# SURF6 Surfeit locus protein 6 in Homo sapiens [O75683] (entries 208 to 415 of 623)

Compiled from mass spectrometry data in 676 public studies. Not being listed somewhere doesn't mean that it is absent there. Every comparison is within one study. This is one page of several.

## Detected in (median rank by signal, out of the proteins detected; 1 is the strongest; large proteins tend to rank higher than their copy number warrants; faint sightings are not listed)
- hTERT RPE-1 cells — no. 3000 of 7800 (2 studies)
- OVCAR-3 cells — no. 3200 of 8700 (2 studies, 3100 to 3300)
- SK-MEL-239 cells — no. 2300 of 4700 (1 study)
- pancreatic neuroendocrine neoplasm — no. 2900 of 7000 (1 study)
- ARPE-19 cells — no. 2800 of 6600 (2 studies, 2200 to 3400)
- LS174T cells — no. 2400 of 4700 (2 studies, 2300 to 2400)
- skull — no. 2500 of 5100 (1 study)
- DLD-1 cells — no. 2200 of 4200 (6 studies, 1400 to 3600)
- SUM159PT cells — no. 2600 of 5600 (4 studies, 1500 to 3500)
- HGEK-16 gingival keratinocytes (Homo sapiens with Aggregatibacter aphrophilus with Aggregatibacter actinomycetemcomitans) — no. 2000 of 3300 (1 study)
- A549-hACE2 cells — no. 2800 of 6700 (1 study)
- T47D cells — no. 2600 of 5700 (4 studies, 2000 to 3900)
- mammary xenograft tumor (Homo sapiens with Mus musculus) — no. 3100 of 8100 (1 study)
- SW620 cells — no. 2900 of 6800 (3 studies, 2500 to 2900)
- HFFF-TERT fibroblasts — no. 2900 of 6900 (2 studies, 2500 to 3300)
- HEK293 Flp-In cells — no. 3200 of 8400 (1 study)
- HEK293T cells — no. 2800 of 6300 (30 studies, middle half 1900 to 3500)
- low-grade serous ovarian carcinoma cell lines — no. 2600 of 5500 (1 study)
- PC-3 and PC-3M cells — no. 1800 of 2600 (1 study)
- Jurkat cells — no. 2900 of 6800 (11 studies, middle half 2000 to 3300)
- PC-3 cells — no. 3100 of 7500 (5 studies, 2500 to 5400)
- low-grade serous ovarian cancer cells — no. 2100 of 3400 (1 study)
- SW480 cells — no. 2900 of 6700 (8 studies, middle half 2100 to 3500)
- KBM-7 cells — no. 3100 of 7500 (1 study)
- SK-N-SH cells (Homo sapiens with West Nile virus) — no. 2000 of 3200 (1 study)
- pancreatic cancer cells — no. 2700 of 5900 (2 studies, 2400 to 3100)
- HFFF-TERT fibroblasts (Homo sapiens with Vaccinia virus) — no. 3000 of 6900 (2 studies, 2600 to 3400)
- SW1463 cells — no. 3300 of 8600 (1 study)
- MDA-MB-468 cells — no. 2800 of 6200 (4 studies, 1700 to 3900)
- stem cell-derived cerebral organoids — no. 2700 of 5600 (1 study)
- fibroblasts (Homo sapiens with Murine respirovirus) — no. 3100 of 7300 (1 study)
- RD cells — no. 3200 of 7700 (2 studies, 2600 to 3700)
- luminal progenitor cells — no. 2800 of 5800 (1 study)
- lung microvascular endothelial cells — no. 2400 of 4600 (1 study)
- HK-2 cells (Homo sapiens with Severe acute respiratory syndrome coronavirus 2) — no. 2400 of 4300 (1 study)
- placenta barrier model — no. 3000 of 7000 (1 study)
- Calu-3 cells (Homo sapiens with Severe acute respiratory syndrome coronavirus 2) — no. 3100 of 7400 (3 studies, 1800 to 3700)
- PSN1 cells — no. 3400 of 8900 (1 study)
- SK-N-BE(2)-C cells — no. 2500 of 4700 (1 study)
- SD-1 cells — no. 2800 of 5700 (1 study)
- AGS cells — no. 2700 of 5300 (3 studies, 2500 to 3400)
- leukemic stem/progenitor cells — no. 3200 of 7800 (1 study)
- Huh7 cells (Homo sapiens with SARS coronavirus) — no. 2900 of 6500 (1 study)
- OPM-2 cells — no. 3300 of 8100 (1 study)
- glioblastoma cells — no. 2700 of 5400 (2 studies, 2300 to 3100)
- LS1034 cells — no. 3300 of 7900 (1 study)
- GAMG cells — no. 3100 of 7000 (2 studies, 2400 to 3800)
- RS4;11 cells — no. 2800 of 5800 (1 study)
- osteoblasts — no. 3100 of 7100 (1 study)
- SKOV3-IP1 cells — no. 2900 of 6300 (1 study)
- peripheral blood AML blasts — no. 2800 of 5500 (1 study)
- OV231 cells — no. 3200 of 7200 (1 study)
- U1 cells (Homo sapiens with Human immunodeficiency virus 1) — no. 3000 of 6400 (1 study)
- hepatic stellate cells — no. 3000 of 6400 (1 study)
- OMM2.5 cells — no. 2200 of 3400 (1 study)
- endothelial colony forming cells — no. 3400 of 8300 (1 study)
- aortic smooth muscle cells — no. 2700 of 5300 (1 study)
- transplanted colon organoids — no. 2600 of 4700 (1 study)
- iPSC-derived cardiac cells — no. 3100 of 6800 (1 study)
- HUVEC — no. 3500 of 8500 (3 studies, 3200 to 3700)
- BT-474 cells — no. 2900 of 5800 (4 studies, 2400 to 3700)
- ChiPS4 cells — no. 2400 of 3900 (1 study)
- ERα-CALUX cells — no. 2600 of 4700 (1 study)
- HUVEC-CS cells — no. 2900 of 5900 (1 study)
- Caki-2 cells — no. 2200 of 3300 (1 study)
- iPSC-derived neuronal cells — no. 3300 of 7600 (1 study)
- THP-1 macrophages — no. 2800 of 5500 (5 studies, 2500 to 3300)
- medulloblastoma — no. 3500 of 8200 (1 study)
- VCaP cells — no. 3000 of 6300 (2 studies, 2900 to 3200)
- SNU-423 cells — no. 3100 of 6600 (1 study)
- medulloblastoma tumor — no. 3500 of 8300 (1 study)
- SK-N-SH cells (Homo sapiens with Japanese encephalitis virus) — no. 2200 of 3200 (1 study)
- NCI-H2030 cells — no. 3000 of 6200 (1 study)
- A2780 cells — no. 3400 of 7600 (2 studies, 3000 to 3700)
- LPS141 cells — no. 3100 of 6600 (1 study)
- exocrine pancreas — no. 3200 of 6700 (1 study)
- Kasumi-1 cells — no. 2600 of 4500 (3 studies, 1600 to 2900)
- MEG-01 cells — no. 3300 of 7300 (2 studies, 3000 to 3700)
- PNT1A cells — no. 2800 of 5300 (1 study)
- SK-N-BE(2) cells — no. 3200 of 6600 (2 studies, 2700 to 3600)
- MOLM-13 cells — no. 3400 of 7600 (2 studies, 3100 to 3700)
- MV4-11 cells — no. 3200 of 6700 (4 studies, 1600 to 3600)
- monocyte-derived macrophages — no. 2900 of 5600 (2 studies)
- HFF-1 cells — no. 3300 of 7200 (2 studies, 3100 to 3600)
- skin fibroblasts — no. 3000 of 5700 (3 studies, 2800 to 5100)
- ovarian carcinoma — no. 2600 of 4400 (1 study)
- HCT-15 cells — no. 3000 of 5900 (2 studies, 2800 to 3300)
- prostate cancer organoids — no. 3300 of 7100 (1 study)
- Merkel cell carcinoma xenograft tumor (Homo sapiens with Mus musculus) — no. 4100 of 11000 (1 study)
- SK-N-BE(2) cells (Homo sapiens with Human alphaherpesvirus 3) — no. 3000 of 5600 (1 study)
- ME-1 cells — no. 3000 of 5800 (1 study)
- aortic endothelial cells — no. 3700 of 8600 (1 study)
- SCC13 cells — no. 2600 of 4400 (1 study)
- BeWo b30 cells — no. 2300 of 3300 (1 study)
- AML cells — no. 3100 of 6200 (2 studies, 2600 to 3700)
- lung — no. 4000 of 9800 (2 studies, 2600 to 5300)
- lung endothelial cells — no. 3700 of 8500 (1 study)
- cerebral organoids — no. 3200 of 6500 (4 studies, 2500 to 4800)
- PANC-1 cells — no. 3600 of 7800 (3 studies, 3300 to 4600)
- 2-cell embryo — no. 3200 of 6100 (1 study)
- vertebra — no. 3100 of 5700 (1 study)
- brain endothelial cells — no. 3800 of 8500 (1 study)
- retinal pigment epithelium — no. 3500 of 7100 (1 study)
- synovial membrane — no. 3400 of 7000 (1 study)
- RH36 cells — no. 2700 of 4300 (1 study)
- bronchial epithelial cells — no. 2500 of 3700 (1 study)
- iPS cells — no. 2700 of 4300 (3 studies, 1800 to 2900)
- iPSC-derived neural cells — no. 3800 of 8300 (1 study)
- HLE-B3 cells — no. 2800 of 4600 (1 study)
- NBL-S cells — no. 2600 of 3900 (1 study)
- kidney endothelial cells — no. 3900 of 8500 (1 study)
- induced neurons — no. 3700 of 7600 (3 studies, 2500 to 5300)
- umbilical vein endothelial cells — no. 3200 of 5900 (3 studies, 2200 to 3800)
- ES-2 cells — no. 2900 of 4800 (1 study)
- EA.hy926 cells — no. 3800 of 7900 (2 studies, 3300 to 4200)
- pancreatic islets — no. 3500 of 6900 (1 study)
- ML-2 cells — no. 3200 of 5800 (1 study)
- pleura — no. 3200 of 5500 (1 study)
- PL-21 cells — no. 3200 of 5700 (1 study)
- OE33 cells — no. 3200 of 5500 (1 study)
- MM.1S cells — no. 3300 of 5900 (7 studies, 2100 to 3700)
- Hep3B2.1-7 cells — no. 3500 of 6600 (1 study)
- melanoma — no. 3700 of 7400 (2 studies, 2600 to 4800)
- iPSC-derived cardioids — no. 2900 of 4600 (1 study)
- iPSC-derived astrocytes (Homo sapiens with JC polyomavirus) — no. 3700 of 7600 (1 study)
- blood outgrowth endothelial cells — no. 3900 of 8300 (1 study)
- MRC-5 cells (Homo sapiens with Simian adenovirus Y25 with Severe acute respiratory syndrome coronavirus 2) — no. 3300 of 5900 (1 study)
- liver endothelial cells — no. 4000 of 8400 (1 study)
- liver sinusoidal endothelial cells — no. 3600 of 6800 (1 study)
- iPSC-derived neurons — no. 3500 of 6400 (2 studies, 3200 to 3700)
- cancer-associated fibroblasts — no. 3500 of 6700 (2 studies, 3200 to 3900)
- A549-ACE2 cells (Homo sapiens with Severe acute respiratory syndrome-related coronavirus) — no. 3300 of 5700 (1 study)
- naive T cells — no. 3200 of 5400 (1 study)
- cardiac endothelial cells — no. 4000 of 8400 (1 study)
- colorectal adenoma — no. 3200 of 5200 (2 studies, 3000 to 3300)
- coronary artery endothelial cells — no. 3000 of 4800 (2 studies, 3000 to 3100)
- BJ-5ta cells — no. 3500 of 6400 (1 study)
- MDA-MB-231-LM2 cells — no. 3300 of 5600 (1 study)
- T cells — no. 2800 of 4000 (1 study)
- MRC-5 cells — no. 3400 of 5900 (1 study)
- colon — no. 3300 of 5600 (2 studies, 2900 to 3700)
- Ewing sarcoma xenograft tumors (Homo sapiens with Mus musculus) — no. 3300 of 5600 (1 study)
- NB4 cells — no. 3500 of 6000 (1 study)
- HMy2.C1R cells — no. 4000 of 7700 (1 study)
- peripheral blood leukemia cells — no. 3400 of 5600 (2 studies, 3200 to 3600)
- NIH:OVCAR-3 cells — no. 3200 of 4900 (1 study)
- U-87 MG cells — no. 4000 of 7900 (2 studies, 3000 to 5100)
- HPAF-II cells — no. 3200 of 4900 (1 study)
- MFM223 and MDA-MB-231 cells — no. 3800 of 6900 (1 study)
- EOL-1 cells — no. 3500 of 5900 (1 study)
- mobilized peripheral blood CD34+ cells — no. 4200 of 8300 (1 study)
- HPNE cells — no. 3200 of 4900 (1 study)
- esophagus — no. 3500 of 5900 (2 studies, 3300 to 3800)
- lentoid bodies — no. 4300 of 8700 (1 study)
- IGROV1 cells — no. 3300 of 5200 (1 study)
- liver — no. 3900 of 6900 (2 studies, 3800 to 3900)
- bladder cancer cell lines — no. 3200 of 4900 (1 study)
- iPSC-derived myoblasts — no. 3500 of 5700 (1 study)
- cholangiocytes — no. 4100 of 7500 (1 study)
- Ramos cells — no. 3800 of 6600 (3 studies, 2000 to 3900)
- pancreatic tumor — no. 4300 of 8200 (2 studies, 3700 to 5000)
- TT cells — no. 4300 of 8100 (1 study)
- breast tumor — no. 3600 of 5700 (2 studies, 3200 to 4000)
- iPSC-derived astrocytes — no. 4000 of 6800 (4 studies, 3100 to 4500)
- bone marrow mesenchymal stromal cells — no. 3700 of 5800 (1 study)
- patient-derived tumoroids — no. 3900 of 6600 (1 study)
- OVSAHO cells — no. 3400 of 5000 (1 study)
- SET-2 cells — no. 3700 of 5900 (1 study)
- Capan-2 cells — no. 3400 of 4900 (1 study)
- NB1 cells — no. 4500 of 8300 (2 studies, 4200 to 4700)
- pericytes (Homo sapiens with Human immunodeficiency virus 1 with Severe acute respiratory syndrome coronavirus 2) — no. 3900 of 6500 (1 study)
- Panc 10.05 cells — no. 3600 of 5500 (1 study)
- peripheral blood mononuclear cells — no. 3900 of 6300 (3 studies, 2700 to 4200)
- CD8+ CAR-T cells — no. 3900 of 6400 (1 study)
- EGI-1 cells — no. 3800 of 5800 (1 study)
- dermal microvascular endothelial cells — no. 4000 of 6700 (2 studies, 4000 to 4100)
- colon goblet cells — no. 4100 of 6800 (1 study)
- skin organoid epidermis — no. 4200 of 7100 (1 study)
- colorectal tumor — no. 5000 of 10000 (1 study)
- memory T cells — no. 3700 of 5500 (1 study)
- choroid plexus organoids — no. 4000 of 6300 (1 study)
- LM3 cells — no. 3700 of 5300 (1 study)
- DKFZ-BT40 cells — no. 3800 of 5600 (1 study)
- pericytes (Homo sapiens with Severe acute respiratory syndrome coronavirus 2) — no. 4100 of 6500 (1 study)
- iPSC-derived cardiomyocytes — no. 4000 of 6200 (3 studies, 2700 to 4700)
- A673 cells — no. 4000 of 6300 (1 study)
- PEO1 cells — no. 4000 of 6300 (1 study)
- dermal fibroblasts — no. 4100 of 6400 (3 studies, 3700 to 5800)
- TEX cells — no. 4200 of 6800 (1 study)
- DKFZ-BT66 cells — no. 4000 of 5700 (1 study)
- A375R cells — no. 3900 of 5600 (1 study)
- jejunal enteroids — no. 4300 of 6700 (1 study)
- microglia — no. 4500 of 7200 (1 study)
- NCI-H292 cells — no. 4100 of 6000 (1 study)
- COR-L24 cells — no. 5000 of 8500 (1 study)
- pericytes — no. 4400 of 6500 (1 study)
- lymphoma cell lines — no. 5300 of 9100 (1 study)
- H441 cells — no. 4800 of 7600 (3 studies, 1500 to 5300)
- OECM-1 cells — no. 4600 of 6700 (1 study)
- OV81.2 cells — no. 4800 of 7200 (1 study)
- liver metastasis — no. 4900 of 7000 (1 study)
- head and neck squamous cell carcinoma tumor — no. 5800 of 9200 (1 study)
- HMC3 cells — no. 5600 of 8200 (1 study)
- D283 Med cells — no. 6100 of 9600 (1 study)

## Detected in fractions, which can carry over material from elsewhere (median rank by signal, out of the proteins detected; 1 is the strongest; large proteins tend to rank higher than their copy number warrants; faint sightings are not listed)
- HCT116 cells, nucleoli — no. 120 of 970 (1 study)
- H1299 cells, nuclear inclusions — no. 430 of 3300 (1 study)
- foreskin fibroblasts, nucleus — no. 560 of 4500 (1 study)
- Huh7 cells, nucleus — no. 600 of 4200 (1 study)